# Nt5c1a 5'-nucleotidase, cytosolic IA, Rattus norvegicus [D3ZVD3]

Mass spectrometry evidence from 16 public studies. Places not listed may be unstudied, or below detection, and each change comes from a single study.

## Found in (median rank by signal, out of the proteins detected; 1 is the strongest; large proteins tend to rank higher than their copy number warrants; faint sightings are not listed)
- skeletal muscle — no. 520 of 3400 (1 study)
- spinal cord — no. 1600 of 6700 (2 studies, 640 to 2600)
- heart — no. 2100 of 5500 (4 studies, 1100 to 3200)
- left atrium — no. 2200 of 5600 (1 study)
- right atrium — no. 2300 of 5700 (1 study)
- right ventricle — no. 2300 of 5300 (1 study)
- left ventricle — no. 2300 of 5400 (1 study)
- testis — no. 2500 of 5600 (1 study)
- Sertoli cells — no. 2300 of 4400 (1 study)
- cerebellum molecular layer — no. 3100 of 5100 (1 study)
- trigeminal ganglion — no. 3000 of 4800 (1 study)
- frontal cortex — no. 3600 of 6700 (1 study)
- hippocampus — no. 4400 of 8500 (2 studies, 3900 to 4800)

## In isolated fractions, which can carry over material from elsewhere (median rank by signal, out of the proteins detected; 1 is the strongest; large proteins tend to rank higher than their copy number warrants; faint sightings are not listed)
- brain, synaptic vesicles — no. 780 of 3200 (1 study)

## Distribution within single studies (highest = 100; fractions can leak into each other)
- skeletal muscle 100, testis 14

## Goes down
- Tbx18 transduction vs GFP transduction — neonatal rat ventricular myocytes in culture — 1.5-fold (n=5)